**Proteome of untreated adult male Lewis rat heart (day-3 sham control) [1-215 of 6690]**

Hearts were taken from adult male Lewis rats that received no radiation, as controls in a study of single-dose cardiac radioablation. The tissue was harvested three days after the sham procedure, digested, and quantified with isobaric tandem mass tags.

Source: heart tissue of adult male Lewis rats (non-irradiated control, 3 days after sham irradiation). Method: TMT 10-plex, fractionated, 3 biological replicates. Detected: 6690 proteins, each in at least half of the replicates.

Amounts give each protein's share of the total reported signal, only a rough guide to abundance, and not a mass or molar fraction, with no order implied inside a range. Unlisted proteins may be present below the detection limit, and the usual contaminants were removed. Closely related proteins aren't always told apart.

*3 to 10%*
Gene	Protein name
Myh6	Myosin-6

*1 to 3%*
Gene	Name
Atp5f1a	ATP synthase F(1) complex subunit alpha, mitochondrial

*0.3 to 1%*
Symbol	Name
Acadl	Long-chain specific acyl-CoA dehydrogenase, mitochondrial
Aco2	Aconitate hydratase, mitochondrial
Actn2	Actinin alpha 2
Ahnak	AHNAK nucleoprotein
Alb	Albumin
Atp2a2	Sarcoplasmic/endoplasmic reticulum calcium ATPase 2
Atp5f1b	ATP synthase F(1) complex catalytic subunit beta, mitochondrial
Ckm	Creatine kinase M-type
Ckmt2	Ckmt2 protein
Des	Desmin
Dmd	Dystrophin
Dsp	Desmoplakin
Got2	Aspartate aminotransferase, mitochondrial
Hadha	Trifunctional enzyme subunit alpha, mitochondrial
Idh2	Isocitrate dehydrogenase [NADP], mitochondrial
Ldhb	L-lactate dehydrogenase B chain
Mb	Myoglobin
Mdh2	Malate dehydrogenase, mitochondrial
Mybpc3	Myosin-binding protein C, cardiac-type
Myh7	Myosin-7
Myl2	Myosin regulatory light chain 2, ventricular/cardiac muscle isoform
Myl3	Myosin light chain 3
Myom1	Myomesin 1
Myom2	Myomesin 2
Ndufs1	NADH-ubiquinone oxidoreductase 75 kDa subunit, mitochondrial
Nebl	Nebulette
Nnt	Nicotinamide nucleotide transhydrogenase
Obscn	Obscurin, cytoskeletal calmodulin and titin-interacting RhoGEF
Plec	Plectin
Slc25a4	ADP/ATP translocase 1
Sptbn1	Spectrin beta chain
Tnnt2	Tnnt2 protein
Vcl	Vinculin

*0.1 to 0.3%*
Gene	Description
A1i3	Alpha-1-inhibitor 3
Acaa2	3-ketoacyl-CoA thiolase, mitochondrial
Acads	Short-chain specific acyl-CoA dehydrogenase, mitochondrial
Acadvl	Acyl-Coenzyme A dehydrogenase, very long chain
Acat1	Acetyl-CoA acetyltransferase, mitochondrial
Acsl1	Long-chain-fatty-acid--CoA ligase 1
Agl	Amylo-1, 6-glucosidase, 4-alpha-glucanotransferase (Glycogen debranching enzyme, glycogen storage disease type III) (Predicted), isoform CRA_a
Aifm1	Apoptosis-inducing factor 1, mitochondrial
Aldh2	Aldehyde dehydrogenase, mitochondrial
Aldh6a1	Aldehyde dehydrogenase family 6, subfamily A1, isoform CRA_b
Aldoa	Fructose-bisphosphate aldolase A
Anxa6	Annexin
Atp1a1	Sodium/potassium-transporting ATPase subunit alpha-1
Atp5pb	ATP synthase peripheral stalk subunit b, mitochondrial
Atp5pd	ATP synthase peripheral stalk subunit d, mitochondrial
Atp5pf	ATP synthase peripheral stalk subunit F6, mitochondrial
Atp5po	ATP synthase peripheral stalk subunit OSCP, mitochondrial
C3	Complement C3
Casq2	Calsequestrin
Cltc	Clathrin heavy chain 1
Cmya5	Cardiomyopathy-associated 5
Col1a1	Collagen alpha-1(I) chain
Cox4i1	Cytochrome c oxidase subunit 4 isoform 1, mitochondrial
Cox5a	Cytochrome c oxidase subunit 5A, mitochondrial
Cox5b	Cytochrome c oxidase subunit 5B, mitochondrial
Cox6c2	Cytochrome c oxidase subunit 6C-2
Cpt1b	Carnitine O-palmitoyltransferase 1, muscle isoform
Cpt2	Carnitine O-palmitoyltransferase 2, mitochondrial
Cryab	Alpha-crystallin B chain
Cs	Citrate synthase
Ctnna1	Catenin (Cadherin associated protein), alpha 1
D3Z874	Uncharacterized protein
Dlat	Dihydrolipoyllysine-residue acetyltransferase component of pyruvate dehydrogenase complex, mitochondrial
Dld	Dihydrolipoyl dehydrogenase, mitochondrial
Dlst	Dihydrolipoamide S-succinyltransferase (E2 component of 2-oxo-glutarate complex), isoform CRA_a
Dync1h1	Cytoplasmic dynein 1 heavy chain 1
Dysf	Dysferlin
Ech1	Delta(3,5)-Delta(2,4)-dienoyl-CoA isomerase, mitochondrial
Echs1	Enoyl-CoA hydratase, mitochondrial
Eef1a2	Elongation factor 1-alpha 2
Eef2	Elongation factor 2
Eno3	Beta-enolase
Etfa	Electron transfer flavoprotein subunit alpha, mitochondrial
Etfb	Electron transfer flavoprotein subunit beta
Etfdh	Electron transfer flavoprotein-ubiquinone oxidoreductase, mitochondrial
Fabp3	Fatty acid-binding protein, heart
Fbn1	Fibrillin 1
Fh	Fumarate hydratase, mitochondrial
Fhl2	Four and a half LIM domains protein 2
Flna	Filamin A
Flnc	Filamin-C
Glud1	Glutamate dehydrogenase 1, mitochondrial
Got1	Aspartate aminotransferase, cytoplasmic
Gpi	Glucose-6-phosphate isomerase
H4c2	Histone H4
Hadh	Hydroxyacyl-coenzyme A dehydrogenase, mitochondrial
Hadhb	Trifunctional enzyme subunit beta, mitochondrial
Hbb	Globin a4
Hk1	Hexokinase-1
Hsp90ab1	Heat shock protein HSP 90-beta
Hspa5	Endoplasmic reticulum chaperone BiP
Hspa9	Stress-70 protein, mitochondrial
Hspd1	60 kDa heat shock protein, mitochondrial
Hspg2	Heparan sulfate proteoglycan 2
Idh3a	Isocitrate dehydrogenase [NAD] subunit alpha, mitochondrial
Immt	MICOS complex subunit MIC60
Lama2	Laminin subunit alpha 2
Lamb1	Laminin subunit beta 1
Lamc1	Laminin subunit gamma 1
Ldb3	LIM domain-binding 3
Ldha	L-lactate dehydrogenase A chain
Lmna	Lamin A, isoform CRA_b
M0R8M9	Uncharacterized protein
Maoa	Amine oxidase
Mdh1	Malate dehydrogenase, cytoplasmic
Mir100hgl	Glyceraldehyde-3-phosphate dehydrogenase
Msn	Moesin
Myh11	Myosin-11
Myh9	Myosin, heavy polypeptide 9, non-muscle
Myoz2	Myozenin 2
Naca	Nascent polypeptide-associated complex subunit alpha
Ndufa10	NADH dehydrogenase [ubiquinone] 1 alpha subcomplex subunit 10, mitochondrial
Ndufa4	NDUFA4, mitochondrial complex-associated
Ndufa9	NADH dehydrogenase [ubiquinone] 1 alpha subcomplex subunit 9, mitochondrial
Ndufs2	NADH dehydrogenase [ubiquinone] iron-sulfur protein 2, mitochondrial
Ndufv1	NADH dehydrogenase [ubiquinone] flavoprotein 1, mitochondrial
Ogdh	2-oxoglutarate dehydrogenase complex component E1
Opa1	Dynamin-like GTPase OPA1, mitochondrial
Oxct1	Succinyl-CoA:3-ketoacid coenzyme A transferase 1, mitochondrial
P56571	ES1 protein homolog, mitochondrial
Pcca	Propionyl-CoA carboxylase alpha chain, mitochondrial
Pdha1	Pyruvate dehydrogenase E1 component subunit alpha
Pdhb	Pyruvate dehydrogenase E1 component subunit beta, mitochondrial
Pgam2	Phosphoglycerate mutase 2
Pgk1	Phosphoglycerate kinase 1
Phb2	Prohibitin-2
Pkm	Pyruvate kinase PKM
Pygm	Alpha-1,4 glucan phosphorylase
Q7TMZ9	Cardiac titin N2B isoform
Q7TN00	Cardiac titin N2BA isoform
Sdha	Succinate dehydrogenase [ubiquinone] flavoprotein subunit, mitochondrial
Sdhb	Succinate dehydrogenase [ubiquinone] iron-sulfur subunit, mitochondrial
Slc25a11	Mitochondrial 2-oxoglutarate/malate carrier protein
Slc25a12	Electrogenic aspartate/glutamate antiporter SLC25A12, mitochondrial
Slc25a3	Phosphate carrier protein, mitochondrial
Speg	Striated muscle-specific serine/threonine-protein kinase
Sptb	Spectrin beta chain
Srl	Sarcalumenin
Sucla2	Succinate-CoA ligase subunit beta
Suclg2	Succinate-CoA ligase subunit beta
Tf	Serotransferrin
Tln1	RCG55135, isoform CRA_b
Tln2	Talin 2
Tnnc1	Cardiac troponin C
Tnni3	Troponin I, cardiac muscle
Tns1	Tensin 1
Trim72	Tripartite motif-containing protein 72
Ttn	Titin
Tuba4a	Tubulin alpha-4A chain
Tufm	Elongation factor Tu, mitochondrial
Uqcrb	Cytochrome b-c1 complex subunit 7
Uqcrc1	Cytochrome b-c1 complex subunit 1, mitochondrial
Uqcrc2	Cytochrome b-c1 complex subunit 2, mitochondrial
Uqcrfs1	Cytochrome b-c1 complex subunit Rieske, mitochondrial
Vdac1	Non-selective voltage-gated ion channel VDAC1
Vdac2	Non-selective voltage-gated ion channel VDAC2
Vdac3	Non-selective voltage-gated ion channel VDAC3
Vim	Vimentin
Ywhae	14-3-3 protein epsilon

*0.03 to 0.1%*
Gene	Name
A1m	Alpha-1-macroglobulin
Acadm	Medium-chain specific acyl-CoA dehydrogenase, mitochondrial
Acsf2	Medium-chain acyl-CoA ligase ACSF2, mitochondrial
Acss1	Acetyl-coenzyme A synthetase
Anxa2	Annexin A2
Atp5me	ATP synthase F(0) complex subunit e, mitochondrial
Canx	Calnexin
Cavin1	Caveolae-associated protein 1
Ccdc141	Coiled-coil domain-containing protein 141
Chchd3	MICOS complex subunit
Col6a1	Collagen type VI alpha 1 chain
Col6a2	Collagen type VI alpha 2 chain
Cox6b1	Cytochrome c oxidase subunit
Crat	Carnitine O-acetyltransferase
Csrp3	Cysteine and glycine-rich protein 3
Cycs	Cytochrome c, somatic
Dst	Dystonin
Gstm2	Glutathione S-transferase Mu 2
Hist1h2bo	Histone H2B
Hspe1	10 kDa heat shock protein, mitochondrial
Ivd	Isovaleryl-CoA dehydrogenase, mitochondrial
Jup	Junction plakoglobin
Lamb2	Laminin subunit beta-2
Macf1	Microtubule-actin cross-linking factor 1
Map4	Microtubule-associated protein
Myo1c	Unconventional myosin-Ic
Ndufa13	NADH:ubiquinone oxidoreductase subunit A13
Ndufb10	NADH:ubiquinone oxidoreductase subunit B10
Ndufb7	NADH dehydrogenase (Ubiquinone) 1 beta subcomplex, 7 (Predicted)
Ndufc2	NADH dehydrogenase [ubiquinone] 1 subunit C2
Ndufs3	NADH dehydrogenase (Ubiquinone) Fe-S protein 3 (Predicted), isoform CRA_c
Ndufs7	NADH dehydrogenase (Ubiquinone) Fe-S protein 7
Ndufs8	NADH dehydrogenase (Ubiquinone) Fe-S protein 8 (Predicted), isoform CRA_a
Nid1	Nidogen-1
Nipsnap2	Glioblastoma amplified sequence
Nme2	Nucleoside diphosphate kinase B
Nrap	Nebulin-related-anchoring protein
P4hb	Protein disulfide-isomerase
Pccb	Propionyl coenzyme A carboxylase, beta polypeptide
Pdia3	Protein disulfide-isomerase
Pdlim5	PDZ and LIM domain protein 5
Pfkm	ATP-dependent 6-phosphofructokinase
Pgm1	Pgm1 protein
Plin4	Perilipin 4
Prdx1l1	Peroxiredoxin-1
Pygb	Glycogen phosphorylase, brain form
Samm50	Sorting and assembly machinery component 50 homolog
Sod2	Superoxide dismutase [Mn], mitochondrial
Tpi1	Triosephosphate isomerase
Vcp	Transitional endoplasmic reticulum ATPase
Xirp2	Xin actin-binding repeat-containing protein 2

Alpha-myosin heavy chain (Myh6), the dominant ventricular myosin in adult rodents, heads the list, followed by other sarcomeric proteins and mitochondrial energy enzymes such as ATP synthase subunits and the ADP/ATP translocase. This profile fits a tissue that runs on oxidative metabolism. Albumin and myoglobin are abundant, and the albumin reflects blood retained in the tissue.